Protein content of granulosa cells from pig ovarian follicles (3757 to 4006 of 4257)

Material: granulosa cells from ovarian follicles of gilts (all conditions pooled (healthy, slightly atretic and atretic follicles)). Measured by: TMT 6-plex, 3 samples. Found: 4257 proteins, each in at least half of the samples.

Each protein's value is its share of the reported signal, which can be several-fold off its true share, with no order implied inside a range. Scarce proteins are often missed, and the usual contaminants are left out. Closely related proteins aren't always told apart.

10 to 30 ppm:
• ABCB7, Uncharacterized protein
• ACBD3, Uncharacterized protein
• ACBD5, Acyl-CoA-binding domain-containing protein 5
• AGXT2, Uncharacterized protein
• AKT1S1, Uncharacterized protein
• ALDH1B1, Uncharacterized protein
• ALG12, Mannosyltransferase
• AMBRA1, Uncharacterized protein
• ANLN, Uncharacterized protein
• APC, Uncharacterized protein
• ARID4A, Uncharacterized protein
• ARID5B, Uncharacterized protein
• B3GALT6, Hexosyltransferase
• BBX, Uncharacterized protein
• BCAS3, Uncharacterized protein
• BCCIP, BRCA2 and CDKN1A-interacting protein
• BCKDK, Uncharacterized protein
• BCL10, B-cell CLL/lymphoma 10
• BCL2L12, Uncharacterized protein
• BIRC6, Uncharacterized protein
• BMPR2, Receptor protein serine/threonine kinase
• BRMS1, Uncharacterized protein
• BRPF1, Uncharacterized protein
• BTRC, Uncharacterized protein
• BYSL, Uncharacterized protein
• C12orf57, Uncharacterized protein
• C2orf76, Uncharacterized protein
• CAB39, Uncharacterized protein
• CCDC69, Uncharacterized protein
• CDK4, Cyclin-dependent kinase 4
• CEBPB, Uncharacterized protein
• CEBPD, Uncharacterized protein
• CENPT, Uncharacterized protein
• CEP120, Uncharacterized protein
• CGAS, Cyclic GMP-AMP synthase
• CHMP5, Uncharacterized protein
• CIT, Uncharacterized protein
• CLEC11A, Uncharacterized protein
• CLIC2, Chloride intracellular channel protein
• CMSS1, Uncharacterized protein
• COA6, Uncharacterized protein
• COASY, Bifunctional coenzyme A synthase
• COPS5, C-Jun activation domain binding protein-1
• COQ6, Ubiquinone biosynthesis monooxygenase COQ6, mitochondrial
• COTL1, Uncharacterized protein
• COX15, Uncharacterized protein
• CROCC, Ciliary rootlet coiled-coil, rootletin
• DARS2, Uncharacterized protein
• DLG1, Uncharacterized protein
• DSCC1, Uncharacterized protein
• DSCR3, Uncharacterized protein
• ECHDC2, Uncharacterized protein
• EMC2, Uncharacterized protein
• ENDOD1, Uncharacterized protein
• ENDOG, Uncharacterized protein
• ERCC4, Uncharacterized protein
• ETV6, Uncharacterized protein
• EXOC7, Uncharacterized protein
• EXOG, Uncharacterized protein
• F1RLR7, Uncharacterized protein
• F1RY68, carnitine O-palmitoyltransferase
• F1S066, Uncharacterized protein
• F1S2Z4, Uncharacterized protein
• F1S6V1, Uncharacterized protein
• F1SE02, Uncharacterized protein
• F1SEB1, Ubiquitin-associated protein 1
• F1STY7, Uncharacterized protein
• F1SU05, Uncharacterized protein
• FADS2, Uncharacterized protein
• FAM111B, Uncharacterized protein
• FAM91A1, Uncharacterized protein
• FBXL17, F-box/LRR-repeat protein 17
• FBXL19, Uncharacterized protein
• FBXL8, Uncharacterized protein
• FETUB, Uncharacterized protein
• FHOD3, Uncharacterized protein
• FKBP3, peptidylprolyl isomerase
• FUT8, Alpha-(1,6)-fucosyltransferase
• GFM1, Elongation factor G, mitochondrial
• GID8, Uncharacterized protein
• GINS1, Uncharacterized protein
• GINS2, DNA replication complex GINS protein PSF2
• HAUS2, Uncharacterized protein
• HERC1, Uncharacterized protein
• HS1BP3, Uncharacterized protein
• I3L679, Uncharacterized protein
• I3L9K8, Integrator complex subunit 4
• I3LBZ1, Uncharacterized protein
• I3LCY2, Phosphomannomutase
• I3LG75, MLV-related proviral Env polyprotein
• I3LIQ9, Uncharacterized protein
• I3LLL5, Uncharacterized protein
• I3LLT4, Uncharacterized protein
• I3LLW2, Uncharacterized protein
• I3LNI6, Uncharacterized protein
• I3LU26, Uncharacterized protein
• I3LVT3, Uncharacterized protein
• IGFBP6, Uncharacterized protein
• IKBKG, NF-kappa-B essential modulator
• INIP, Uncharacterized protein
• INTS5, Uncharacterized protein
• ITGB2, Integrin beta-2
• JADE3, Uncharacterized protein
• KAT5, Histone acetyltransferase
• KAT8, Histone acetyltransferase
• KDM4A, Uncharacterized protein
• KIF22, Kinesin-like protein
• KRI1, Uncharacterized protein
• LACTB, Uncharacterized protein
• LOC100511482, Uncharacterized protein
• LOC100513458, tRNA-dihydrouridine(47) synthase
• LOC100514927, Pericentriolar material 1
• LOC100524653, Uncharacterized protein
• LOC100524880, Peptidyl-prolyl cis-trans isomerase
• LOC100620528, Inositol polyphosphate-5-phosphatase K
• LOC100621443, E3 ubiquitin-protein ligase
• LOC100622233, Uncharacterized protein
• LOC100627069, Uncharacterized protein
• LOC100627437, Heat shock 70 kDa protein 14
• LOC100736857, Uncharacterized protein
• LOC100737416, Uncharacterized protein
• LOC100737997, NADH dehydrogenase [ubiquinone] 1 alpha subcomplex subunit 6
• LOC100739372, Uncharacterized protein
• LOC100739611, C-type lectin domain-containing protein
• LTF, Lactotransferrin
• MAGED1, Melanoma-associated antigen D1
• MAN1A1, Mannosyl-oligosaccharide 1,2-alpha-mannosidase IA
• MAP1LC3B, Microtubule-associated protein 1 light chain 3 beta
• MARK2, Uncharacterized protein
• MAX, Uncharacterized protein
• MCOLN3, Mucolipin TRP cation channel 3
• ME1, NADP-dependent malic enzyme
• MED16, Uncharacterized protein
• MEGF8, Uncharacterized protein
• METAP1D, Methionine aminopeptidase 1
• MIB2, Uncharacterized protein
• MINPP1, Uncharacterized protein
• MIOS, Uncharacterized protein
• MKLN1, Uncharacterized protein
• MLLT1, Uncharacterized protein
• MLST8, Uncharacterized protein
• MORC2, Uncharacterized protein
• MRPL11, Uncharacterized protein
• MRPL21, Uncharacterized protein
• MRPL32, Uncharacterized protein
• MRPL46, Uncharacterized protein
• MRPL49, Large ribosomal subunit protein mL49
• MRPS15, Uncharacterized protein
• MTMR9, Uncharacterized protein
• MYO9B, Myosin IXB
• NAA38, Uncharacterized protein
• NAA50, Uncharacterized protein
• NCAPH2, Uncharacterized protein
• NDUFAF5, Uncharacterized protein
• NDUFB7, Uncharacterized protein
• NEU1, Sialidase-1
• NIPSNAP1, Uncharacterized protein
• NISCH, Uncharacterized protein
• NOP9, Uncharacterized protein
• NR2C1, Uncharacterized protein
• PAF-AH, Plasma platelet-activating factor acetylhydrolase
• PANK1, Uncharacterized protein
• PATZ1, Uncharacterized protein
• PAXBP1, Uncharacterized protein
• PCGF2, Uncharacterized protein
• PDGFRB, Receptor protein-tyrosine kinase
• PEX6, Peroxisomal biogenesis factor 6
• PHKA1, Uncharacterized protein
• PLEKHG2, Uncharacterized protein
• PNO1, Uncharacterized protein
• POGK, Uncharacterized protein
• POLA2, DNA polymerase alpha subunit B
• POLI, Uncharacterized protein
• POLR1C, Uncharacterized protein
• POLR2I, DNA-directed RNA polymerase II subunit RPB9
• PPAN, Uncharacterized protein
• PPP1R12C, Uncharacterized protein
• PRKD2, Serine/threonine-protein kinase
• PRKD3, Serine/threonine-protein kinase
• PRKRIP1, Uncharacterized protein
• RABL3, Uncharacterized protein
• RALYL, Uncharacterized protein
• RASSF2, Uncharacterized protein
• RELL1, Uncharacterized protein
• RLF, Insulin-like 3
• RPA3, Uncharacterized protein
• RPS6KB2, Uncharacterized protein
• RUFY2, Uncharacterized protein
• SAMD4B, Uncharacterized protein
• SAP30L, Uncharacterized protein
• SCAI, Uncharacterized protein
• SCRN3, Uncharacterized protein
• SCYL2, SCY1 like pseudokinase 2
• SDAD1, Uncharacterized protein
• SEPT8, Septin 8
• SERPINB1, Leukocyte elastase inhibitor
• SERPINF2, Uncharacterized protein
• SETD7, Uncharacterized protein
• SFSWAP, Uncharacterized protein
• SHC1, Uncharacterized protein
• SHCBP1, Uncharacterized protein
• SHPRH, Uncharacterized protein
• SIK3, Uncharacterized protein
• SMAP1, Uncharacterized protein
• SMG6, Uncharacterized protein
• SNX31, Uncharacterized protein
• SPECC1L, Uncharacterized protein
• SRP19, Uncharacterized protein
• SRP9, Signal recognition particle 9 kDa protein
• STK25, Uncharacterized protein
• TBC1D22B, Uncharacterized protein
• TBCC, Uncharacterized protein
• TBL3, Uncharacterized protein
• TCIRG1, V-type proton ATPase subunit a
• TFIIH, General transcription factor IIH, polypeptide 4
• THAP12, Uncharacterized protein
• TLE4, Uncharacterized protein
• TLR3, Uncharacterized protein
• TMEM201, Uncharacterized protein
• TMEM229A, Uncharacterized protein
• TMUB1, Uncharacterized protein
• TNIP1, Uncharacterized protein
• TONSL, Uncharacterized protein
• TRAFD1, Uncharacterized protein
• TRAPPC5, Uncharacterized protein
• TRIM21, Uncharacterized protein
• TSEN15, Uncharacterized protein
• UBE2F, Uncharacterized protein
• UBE2V2, Uncharacterized protein
• UBE4A, Uncharacterized protein
• UBL7, Uncharacterized protein
• UCK1, Uridine kinase
• UNK, Uncharacterized protein
• USP16, Ubiquitin carboxyl-terminal hydrolase 16
• USP8, Uncharacterized protein
• VWA9, Uncharacterized protein
• WBSCR27, Uncharacterized protein
• WDR4, tRNA (guanine-N(7)-)-methyltransferase non-catalytic subunit WDR4
• WDR62, WD repeat-containing protein 62
• WRN, Uncharacterized protein
• WWP2, E3 ubiquitin-protein ligase
• ZFYVE16, Uncharacterized protein
• ZHX1, Uncharacterized protein
• ZNF207, Uncharacterized protein
• ZNF292, Uncharacterized protein
• ZNF316, Uncharacterized protein
• ZNF568, Uncharacterized protein
• ZNF618, Uncharacterized protein
• ZNF787, Uncharacterized protein
• ZP4, Zona pellucida sperm-binding protein 4